**Proteome of Chlamydomonas reinhardtii strain 137AH cells from day-5 cultures (1 to 225 of 2255)**

Cells of the green alga Chlamydomonas reinhardtii, wild-type laboratory strain 137AH, were collected by centrifugation from five-day-old cultures and separated from the culture medium. The cell pellet represents the whole cellular proteome, including chloroplast, mitochondrial and flagellar proteins. This strain is the parent of a knockout lacking DYRKP, a plant-specific member of the DYRK family of protein kinases.

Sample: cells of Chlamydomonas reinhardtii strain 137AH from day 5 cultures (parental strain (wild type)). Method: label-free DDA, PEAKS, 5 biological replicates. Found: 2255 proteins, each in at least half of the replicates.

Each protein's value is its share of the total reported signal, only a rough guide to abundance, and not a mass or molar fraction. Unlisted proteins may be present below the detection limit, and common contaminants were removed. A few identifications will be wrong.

Rank,Gene or accession,Protein,Amount (%)
1,CHLRE_06g263450v5,"Elongation factor Tu, chloroplastic",2.2
2,CHLRE_12g516200v5,"Elongation factor Tu, chloroplastic",1.4
3,ALDCHL,"Fructose-bisphosphate aldolase 1, chloroplastic",1.2
4,CHLRE_01g042750v5,"Aconitate hydratase, mitochondrial",1.2
5,CHLRE_02g080200v5,transketolase,1.2
6,CHLRE_09g396213v5,Uncharacterized protein,1.1
7,CHLRE_07g353450v5,Acetyl-coenzyme A synthetase,1.1
8,CHLRE_06g282800v5,isocitrate lyase,0.94
9,TUBB1,Tubulin beta-1/beta-2 chain,0.87
10,PSBQ,"Oxygen-evolving enhancer protein 3, chloroplastic",0.81
11,CHLRE_03g204250v5,Adenosylhomocysteinase,0.78
12,PSBP,"Oxygen-evolving enhancer protein 2, chloroplastic",0.78
13,CHLRE_03g180750v5,5-methyltetrahydropteroyltriglutamate--homocysteine S-methyltransferase,0.74
14,METM,S-adenosylmethionine synthase,0.73
15,GAPA,"Glyceraldehyde-3-phosphate dehydrogenase A, chloroplastic",0.72
16,CHLRE_11g467770v5,Phosphoglycerate kinase,0.69
17,ATP2,"ATP synthase subunit beta, mitochondrial",0.65
18,psaD,"Photosystem I reaction center subunit II, chloroplastic",0.64
19,CHLRE_12g513200v5,phosphopyruvate hydratase,0.63
20,Cre03.g144807.t1.1,,0.63
21,Lhcb4,Chlorophyll a-b binding protein CP29,0.62
22,Cre02.g116750.t2.1,,0.59
23,Cre16.g673650.t1.1,,0.59
24,TUBA1,Tubulin alpha-1 chain,0.59
25,CHLRE_11g476750v5,"Ferredoxin--NADP reductase, chloroplastic",0.52
26,ABT,"ADP,ATP carrier protein",0.5
27,CHLRE_08g359350v5,Biotin carboxylase,0.5
28,CHLRE_08g372100v5,Uncharacterized protein,0.5
29,GBLP,Small ribosomal subunit protein RACK1,0.49
30,PETE,"Plastocyanin, chloroplastic",0.47
31,CHLRE_01g002500v5,Uncharacterized protein,0.45
32,Cre06.g257601.t1.2,,0.43
33,Cre03.g194850.t1.2,,0.43
34,CHLRE_10g434750v5,Acetohydroxy-acid reductoisomerase,0.42
35,CHLRE_12g483950v5,Malate dehydrogenase,0.41
36,PSAF,"Photosystem I reaction center subunit III, chloroplastic",0.39
37,CHLRE_06g308250v5,40S ribosomal protein S4,0.39
38,CHLRE_06g250100v5,Uncharacterized protein,0.38
39,CHLRE_06g298650v5,RNA helicase,0.37
40,CHLRE_08g358580v5,"Carbamoyl phosphate synthase arginine-specific large chain, chloroplastic",0.37
41,PRKA,"Phosphoribulokinase, chloroplastic",0.37
42,THI1,"Thiamine thiazole synthase, chloroplastic",0.36
43,Cre16.g687900.t1.2,,0.36
44,CHLRE_09g392350v5,RRM domain-containing protein,0.35
45,CHLRE_12g514050v5,glutamate synthase (ferredoxin),0.35
46,CHLRE_10g436550v5,Uncharacterized protein,0.34
47,Cre04.g232104.t1.1,,0.34
48,CHLRE_12g512300v5,Lipoxygenase,0.34
49,CHLRE_09g387726v5,Aspartate aminotransferase,0.32
50,CHLRE_02g141400v5,phosphoenolpyruvate carboxykinase (ATP),0.32
51,CHLRE_03g185550v5,"Sedoheptulose-1,7-bisphosphatase, chloroplastic",0.31
52,CHLRE_12g520500v5,60S acidic ribosomal protein P0,0.31
53,CHLRE_11g467723v5,3-oxoacyl-[acyl-carrier-protein] synthase,0.31
54,CHLRE_02g088900v5,Ribosomal protein,0.31
55,CHLRE_06g294950v5,Uncharacterized protein,0.3
56,P52908,14-3-3-like protein,0.3
57,CHLRE_16g672650v5,Mitochondrial substrate carrier protein,0.3
58,CHLRE_01g047750v5,60S ribosomal protein L18a,0.3
59,Cre04.g229300.t1.1,,0.3
60,CHLRE_13g604650v5,Peptidase M24 domain-containing protein,0.29
61,CHLRE_14g630100v5,60S ribosomal protein L13,0.29
62,CHLRE_10g461050v5,H(+)-transporting two-sector ATPase,0.29
63,RPS14,Small ribosomal subunit protein uS11,0.28
64,CHLRE_01g032650v5,Transaldolase,0.28
65,CHLRE_12g490350v5,"4-hydroxy-3-methylbut-2-en-1-yl diphosphate synthase (ferredoxin), chloroplastic",0.28
66,CHLRE_09g388200v5,Uncharacterized protein,0.28
67,Cre12.g483700.t2.1,,0.27
68,CHLRE_02g102250v5,40S ribosomal protein S3,0.27
69,CHLRE_09g416050v5,argininosuccinate synthase,0.27
70,Cre10.g436050.t1.2,,0.27
71,Cre06.g257500.t1.2,,0.27
72,PSAE,"Photosystem I reaction center subunit IV, chloroplastic",0.27
73,CHLRE_03g158900v5,Dihydrolipoamide acetyltransferase component of pyruvate dehydrogenase complex,0.27
74,CHLRE_01g050950v5,"Geranylgeranyl diphosphate reductase, chloroplastic",0.26
75,ATPC,"ATP synthase gamma chain, chloroplastic",0.26
76,CHLRE_03g206600v5,dihydroxy-acid dehydratase,0.26
77,CHLRE_01g044800v5,formate C-acetyltransferase,0.26
78,CHLRE_02g113200v5,Glutamine synthetase,0.26
79,Cre01.g032300.t1.2,,0.26
80,Cre09.g410700.t1.2,,0.25
81,Cre06.g283050.t1.2,,0.25
82,CHLRE_07g340350v5,Uncharacterized protein,0.25
83,CHLRE_02g106600v5,Small ribosomal subunit protein eS19,0.25
84,CHLRE_02g076250v5,"Elongation factor G, chloroplastic",0.25
85,CHLRE_01g013700v5,Uncharacterized protein,0.25
86,P53498,Actin,0.25
87,Cre07.g336950.t1.1,,0.25
88,CHLRE_07g344950v5,"Chlorophyll a-b binding protein, chloroplastic",0.25
89,Cre12.g548400.t1.2,,0.25
90,CHLRE_01g055408v5,acetate--CoA ligase,0.25
91,CHLRE_04g231222v5,SRCR domain-containing protein,0.24
92,CHLRE_14g621650v5,Malonyl-CoA:ACP transacylase (MAT) domain-containing protein,0.24
93,CHLRE_03g149100v5,Citrate synthase,0.24
94,CHLRE_09g397697v5,Large ribosomal subunit protein uL4 C-terminal domain-containing protein,0.24
95,ppa2,Soluble inorganic pyrophosphatase 2,0.23
96,H4-I,Histone H4,0.23
97,PSAH,"Photosystem I reaction center subunit VI, chloroplastic",0.23
98,CHLRE_10g451900v5,threonine synthase,0.23
99,CHLRE_07g339150v5,Uncharacterized protein,0.23
100,CHLRE_08g359750v5,Uncharacterized protein,0.23
101,CHLRE_01g040000v5,Uncharacterized protein,0.23
102,CHLRE_13g567950v5,Glucose-1-phosphate adenylyltransferase,0.22
103,CHLRE_12g494050v5,Large ribosomal subunit protein uL6 alpha-beta domain-containing protein,0.22
104,CHLRE_06g272050v5,"phosphoglycerate mutase (2,3-diphosphoglycerate-independent)",0.22
105,CHLRE_04g214500v5,Isocitrate dehydrogenase [NADP],0.22
106,CHLRE_05g237450v5,Sigma 54 modulation/S30EA ribosomal protein C-terminal domain-containing protein,0.22
107,CHLRE_12g498900v5,40S ribosomal protein S7,0.22
108,CHLRE_12g517150v5,Uncharacterized protein,0.22
109,CHLRE_06g263250v5,Uncharacterized protein,0.21
110,CHLRE_02g077300v5,rRNA 2'-O-methyltransferase fibrillarin,0.21
111,CHLRE_12g510650v5,fructose-bisphosphatase,0.21
112,CHLRE_04g222700v5,Elongation factor 3,0.21
113,CHLRE_02g114600v5,Peroxiredoxin,0.2
114,CHLRE_10g451950v5,Aminotransferase class I/classII large domain-containing protein,0.2
115,CHLRE_12g537200v5,"2-oxoglutarate dehydrogenase, mitochondrial",0.2
116,Cre06.g278213.t1.1,,0.2
117,Cre10.g425900.t1.2,,0.2
118,CHLRE_17g734200v5,Aminotransferase class I/classII large domain-containing protein,0.2
119,CHLRE_02g097900v5,Aspartate aminotransferase,0.2
120,CHLRE_12g485800v5,AAA+ ATPase domain-containing protein,0.19
121,CHLRE_06g272950v5,Uncharacterized protein,0.19
122,CHLRE_16g663900v5,"Porphobilinogen deaminase, chloroplastic",0.19
123,CHLRE_03g189800v5,peptidylprolyl isomerase,0.19
124,CHLRE_03g175400v5,Glucose-6-phosphate isomerase,0.19
125,CHLRE_16g660150v5,Small ribosomal subunit protein uS10 domain-containing protein,0.19
126,Cre13.g565800.t1.2,,0.19
127,CHLRE_09g389689v5,aspartate-semialdehyde dehydrogenase,0.19
128,CHLRE_13g577100v5,Acyl carrier protein,0.18
129,CHLRE_12g500150v5,Aldehyde dehydrogenase domain-containing protein,0.18
130,ppa1,"Soluble inorganic pyrophosphatase 1, chloroplastic",0.18
131,CHLRE_12g534800v5,Glycine cleavage system P protein,0.18
132,CHLRE_09g417150v5,Catalase,0.18
133,Cre02.g088200.t1.2,,0.18
134,CHLRE_17g720050v5,AAA+ ATPase domain-containing protein,0.18
135,CHLRE_06g306300v5,Mg-protoporphyrin IX chelatase,0.18
136,CHLRE_06g273700v5,Photosystem II stability/assembly factor,0.18
137,Cre03.g188250.t1.2,,0.18
138,CHLRE_02g143250v5,Isopropylmalate dehydrogenase-like domain-containing protein,0.18
139,CHLRE_06g258700v5,Uncharacterized protein,0.18
140,CHLRE_07g357850v5,Large ribosomal subunit protein eL22,0.18
141,CHLRE_07g331550v5,Phosphoserine aminotransferase,0.18
142,CHLRE_09g386750v5,Histidine kinase/HSP90-like ATPase domain-containing protein,0.18
143,PSAG,"Photosystem I reaction center subunit V, chloroplastic",0.18
144,CHLRE_02g099850v5,Pyruvate dehydrogenase E1 component subunit alpha,0.17
145,CHLRE_02g091050v5,Delta-aminolevulinic acid dehydratase,0.17
146,CHLRE_01g039250v5,Small ribosomal subunit protein uS5,0.17
147,CHLRE_01g011000v5,Uncharacterized protein,0.17
148,CHLRE_01g039300v5,Polyadenylate-binding protein,0.17
149,CHLRE_16g675650v5,methylmalonate-semialdehyde dehydrogenase (CoA acylating),0.17
150,CHLRE_12g537800v5,60S ribosomal protein L7,0.17
151,CHLRE_01g004300v5,Asparagine synthetase [glutamine-hydrolyzing],0.17
152,CHLRE_12g556050v5,Large ribosomal subunit protein bL9c,0.17
153,CHLRE_06g278210v5,"phosphoglucomutase (alpha-D-glucose-1,6-bisphosphate-dependent)",0.17
154,ATPF2,"ATP synthase subunit b', chloroplastic",0.17
155,CHLRE_07g325736v5,Plastid lipid-associated protein/fibrillin conserved domain-containing protein,0.16
156,ATPD,"ATP synthase delta chain, chloroplastic",0.16
157,CHLRE_02g101350v5,Ribosomal protein,0.16
158,Cre03.g156900.t1.2,,0.16
159,CHLRE_06g272800v5,40S ribosomal protein S8,0.16
160,CHLRE_12g552200v5,"Alpha-1,4 glucan phosphorylase",0.16
161,CHLRE_02g081050v5,Flagellar associated protein,0.16
162,CHLRE_12g508750v5,"Chlorophyll a-b binding protein, chloroplastic",0.16
163,CHLRE_12g523850v5,mitochondrial processing peptidase,0.16
164,CHLRE_08g358526v5,"ADP,ATP carrier protein",0.16
165,CHLRE_05g233050v5,Uncharacterized protein,0.16
166,CHLREDRAFT_126059,Small ribosomal subunit protein uS2,0.16
167,PETs,"Polyprotein of EF-Ts, chloroplastic",0.16
168,CHLRE_09g411900v5,Serine hydroxymethyltransferase,0.16
169,CHLRE_09g392867v5,Uncharacterized protein,0.16
170,CHLRE_09g415950v5,Large ribosomal subunit protein uL6 alpha-beta domain-containing protein,0.16
171,CHLRE_12g535851v5,Uncharacterized protein,0.16
172,CHLRE_01g020918v5,Peptidase M16C associated domain-containing protein,0.16
173,CHLRE_02g076350v5,Vacuolar proton pump subunit B,0.15
174,GSA,"Glutamate-1-semialdehyde 2,1-aminomutase, chloroplastic",0.15
175,Q9STD3,Calreticulin,0.15
176,CHLRE_12g514500v5,Small ribosomal subunit protein uS17 N-terminal domain-containing protein,0.15
177,CHLRE_18g749447v5,ACT domain-containing protein,0.15
178,CHLRE_10g417700v5,Uncharacterized protein,0.15
179,CHLRE_10g420750v5,Ribosomal protein eL8/eL30/eS12/Gadd45 domain-containing protein,0.15
180,CHLRE_12g495951v5,Peptidyl-prolyl cis-trans isomerase,0.15
181,CHLRE_05g233800v5,Glycine--tRNA ligase,0.15
182,CHLRE_03g193800v5,asparagine--tRNA ligase,0.15
183,CHLRE_06g289550v5,Uncharacterized protein,0.14
184,CHLRE_12g498250v5,Uncharacterized protein,0.14
185,CHLRE_06g294650v5,alanine--glyoxylate transaminase,0.14
186,CHLRE_13g568900v5,Uncharacterized protein,0.14
187,CHLRE_07g340200v5,Uncharacterized protein,0.14
188,CHLRE_07g338050v5,Uncharacterized protein,0.14
189,CHLRE_17g701200v5,Large ribosomal subunit protein eL14 domain-containing protein,0.14
190,CHLRE_12g495850v5,3-oxoacyl-[acyl-carrier-protein] reductase,0.14
191,CHLREDRAFT_168484,Small ribosomal subunit protein eS1,0.14
192,CHLRE_09g393200v5,Uncharacterized protein,0.14
193,Cre02.g082500.t1.1,,0.14
194,CHLRE_06g293950v5,Serine hydroxymethyltransferase,0.14
195,CHLRE_11g477950v5,ADP-ribosylglycohydrolase,0.13
196,CHLRE_09g400650v5,40S ribosomal protein S6,0.13
197,CHLRE_06g259850v5,Uncharacterized protein,0.13
198,CHLRE_06g272850v5,Uncharacterized protein,0.13
199,CHLRE_05g243800v5,Uncharacterized protein,0.13
200,Cre10.g452050.t1.2,,0.13
201,CHLRE_03g191050v5,GTP-binding nuclear protein,0.13
202,PORA,"Protochlorophyllide reductase, chloroplastic",0.13
203,CHLRE_14g630847v5,Uncharacterized protein,0.13
204,Cre01.g066917.t1.1,,0.13
205,CHLRE_01g016514v5,Dihydrolipoyl dehydrogenase,0.13
206,CHLRE_12g511900v5,Ribulose-phosphate 3-epimerase,0.13
207,PSBR,"Photosystem II protein PSBR, chloroplastic",0.12
208,CHLRE_09g415550v5,Uncharacterized protein,0.12
209,CHLRE_06g258733v5,2-isopropylmalate synthase,0.12
210,CHLRE_05g234637v5,Uncharacterized protein,0.12
211,CHLRE_06g269050v5,NAD(P)-binding domain-containing protein,0.12
212,CHLRE_04g214503v5,40S ribosomal protein S12,0.12
213,Cre11.g467573.t1.1,,0.12
214,CHLRE_06g265800v5,Large ribosomal subunit protein bL28c,0.12
215,PURA,"Adenylosuccinate synthetase, chloroplastic",0.12
216,CHLRE_13g581600v5,Uncharacterized protein,0.12
217,CHLRE_02g143200v5,Alanine--tRNA ligase,0.12
218,CHLRE_02g093650v5,Uncharacterized protein,0.12
219,CHLRE_11g479500v5,Large ribosomal subunit protein uL4c,0.12
220,CHLRE_14g619133v5,"Succinate dehydrogenase [ubiquinone] flavoprotein subunit, mitochondrial",0.12
221,Cre10.g452800.t1.2,,0.12
222,CHLRE_17g726750v5,Phospho-2-dehydro-3-deoxyheptonate aldolase,0.12
223,CHLRE_10g444700v5,"1,4-alpha-glucan branching enzyme",0.12
224,CHLRE_03g213537v5,Nascent polypeptide-associated complex subunit beta,0.12
225,CHLRE_12g533550v5,Pyruvate kinase,0.12

Chloroplast elongation factor Tu, Calvin–Benson cycle enzymes such as aldolase, transketolase and phosphoribulokinase, and oxygen-evolving complex subunits rank near the top, as expected for a photosynthetic cell. Acetyl-CoA synthetase, aconitase, isocitrate lyase and phosphoenolpyruvate carboxykinase are also among the most abundant proteins, pointing to active acetate assimilation through the glyoxylate cycle and gluconeogenesis.